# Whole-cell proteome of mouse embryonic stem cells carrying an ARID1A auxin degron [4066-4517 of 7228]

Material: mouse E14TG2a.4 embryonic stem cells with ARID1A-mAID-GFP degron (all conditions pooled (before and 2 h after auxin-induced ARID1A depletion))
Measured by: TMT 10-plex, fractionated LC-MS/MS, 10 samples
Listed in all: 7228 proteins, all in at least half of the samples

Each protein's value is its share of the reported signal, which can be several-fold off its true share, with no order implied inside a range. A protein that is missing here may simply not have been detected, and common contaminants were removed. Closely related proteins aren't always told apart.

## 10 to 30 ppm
Abat
Abcb1b
Abcb6
Abhd11
Abhd5
Abraxas2
Acad10
Acot13
Acox1
Acp1
Acsf3
Adam10
Adat3
Adnp2
Aftph
Agap3
Aifm2
Ak3
Akirin2
Aldh1b1
Alg1
Ankrd11
Ankrd13a
Ap3s1
Ap4e1
Apmap
Arl8a
Arxes2/Arxes1
Ascc1
Ascc2
Atp11c
Atp7a
Atrip
Bap1
Bles03
Blvra
Brcc3
C2cd5
Calcoco2
Cars2
Casp6
Casp7
Casz1
Ccdc50
Ccdc88c
Ccdc97
Cd151
Cdc26
Cdc42bpg
Cdipt
Cdk17
Cenpc
Cenpt
Cep131
Cep97
Cers2
Chid1
Chm
Chmp1a
Chmp4c
Chn1
Ciao2b
Cic
Clasrp
Clcn6
Clk1
Cmip
Cnot4
Coasy
Comt
Coq5
Coq6
Cripto
Cybc1
D1Pas1
Dapk1
Ddx4
Ddx55
Degs1
Deptor
Dgkz
Dhcr7
Dlc1
Dnajc15
Dnajc24
Dnm3
Dop1b
Dph1
Dph2
Dph5
Dpp4
Dpysl2
Dtnb
Dus1l
Dynlt1
Eaf1
Ears2
Edem3
Eif2ak2
Eif4ebp2
Elp5
Emc3
Emc4
Emc7
Emsy
Endog
Epc2
Epn1
Epn2
Ercc5
Ergic3
Ess2
Evi5
Exd2
Exog
Eya3
F11r
Fads1
Fam193a
Fam221a
Fam76a
Fam91a1
Fbxo21
Fbxo5
Fbxo7
Fbxw8
Fcf1
Fdx1
Fer
Fhip1b
Fibp
Flcn
Fmnl3
Foxo3
Foxred1
Gatd1
Gdf3
Gemin8
Gja1
Gli2
Gmds
Gmeb2
Gnb4
Golm1
Gopc
Gosr1
Gpaa1
Gpalpp1
Gprasp2
Gps2
Grcc10
Grtp1
Gtpbp10
H2bc1
Haus8
Hdhd5
Hif1an
Hikeshi
Hnrnph2
Hook3
Hormad1
Hpdl
Hrob
Hsdl2
Hspa1l
Hspa4l
Ift22
Igfbp2
Inip
Inpp5f
Ints15
Irf3
Iscu
Itfg2
Kdm4c
Kdm5a
Kdsr
Kif1c
Kif3b
Kit
Klc1
Klf4
Klhl11
Klhl9
Lamtor2
Lars2
Lefty1
Limk2
Lims1
Lonp2
Lpcat3
Lpp
Lrba
Lrch1
Lsm3
Lsm7
Maea
Maip1
Man2c1
Manba
Map6
Mapk7
Mapt
Marf1
Mark3
Mcat
Mecp2
Med11
Med15
Med9
Men1
Mettl5
Mettl6
Mff
Mier1
Mier3
Mios
Mmrn2
Mob2
Mpg
Mrgbp
Mrpl14
Mrps11
Msi1
Mtbp
Mtfr1l
Mtg1
Mtmr1
Mtmr14
Mtmr3
Mto1
Mtres1
Mtrr
Mvk
Myh14
N4bp2l2
Naa30
Naa38
Nabp1
Ncoa2
Ndrg1
Ndrg3
Ndufb1
Ndufb3
Nek1
Nf2
Nherf2
Nhsl3
Nme3
Noct
Nol12
Npat
Npepl1
Nradd
Nrm
Nsd2
Nsun4
Nt5c3b
Nubpl
Nudt14
Nudt2
Nxn
Ooep
Orc6
Os9
Otud6a
Otud6b
Otud7b
Paip1
Palld
Pam16
Parl
Pcbd2
Pcbp4
Pcgf2
Pcyox1
Pcyox1l
Pdcl
Pde12
Pef1
Peg3
Pgm2l1
Pgs1
Phrf1
Pi4k2a
Pi4kb
Piezo1
Pik3r2
Piwil2
Pkn1
Plekhg5
Podxl
Poglut2
Polr2m
Polr3h
Polrmt
Pop4
Pot1
Ppp1r18
Ppp1r9b
Ppp2r5b
Ppp2r5e
Prkra
Prr12
Ptpmt1
Ptpn14
Pttg1
Q3TTL0, Uncharacterized protein C3orf38 homolog
Q8R3Y5, Uncharacterized protein C19orf47 homolog
Q8VCE4, Uncharacterized protein C9orf40 homolog
R3hcc1
Rab11fip1
Rab34
Rab5b
Rabl6
Rad54l
Rad54l2
Ralgapb
Rap1a
Rbms2
Rbmx
Rbmx2
Rela
Rfx2
Rhbdf2
Rimoc1
Rlim
Rnf169
Rnf216
Rnf220
Rnf25
Rnf7
Rnpc3
Rpgrip1l
Rptor
Rraga/Rragb
Rrp36
Rsbn1
Rsrc1
Rxrb
Sar1b
Sass6
Scamp1
Sccpdh
Sdhc
Sec14l1
Selenof
Selenoh
Sephs2
Septin8
Sesn1
Sh3bp5l
Sh3gl3
Shc1
Shprh
Shroom2
Sik3
Slc25a17
Slc27a3
Slc2a1
Slc7a6os
Slc9a1
Slfn9
Smad1
Smc1b
Snapc4
Sncg
Snip1
Snupn
Snx18
Sp3
Srsf4
Stk10
Stx5
Suco
Sumf2
Syce1
Syne2
Synrg
Szrd1
Taco1
Taf1c
Taf6l
Tagln
Talpid3
Tars3
Tasor2
Tbc1d10a
Tcf3
Tdrp
Tex14
Tfap2c
Tfb1m
Tfdp1
Tfeb
Tgm2
Timm17a
Timm17b
Timm23
Tinf2
Tm9sf4
Tmem167b
Tmem201
Tomm6
Top3a
Tor1aip1
Tram1
Trappc4
Triap1
Trim26
Trir
Trmt13
Tsc1
Tsen2
Tsr3
Tyw3
Ubl5
Ubxn4
Usp33
Utp14b
Uxt
Vamp3/Vamp2
Vars2
Vkorc1l1
Vps28
Vps37a
Vps52
Wac
Wdfy1
Wdr45
Wdr53
Wdr7
Wdr91
Wipf2
Wrap53
Xlr3c/Xlr3b
Xlr5c
Xpnpep3
Xxylt1
Yju2
Zc3hav1l
Zcchc17
Zfand6
Zfp120
Zfp37
Zfyve1
Zmat3
Znf24
Znf428
Znf518b
Znf593
Zranb3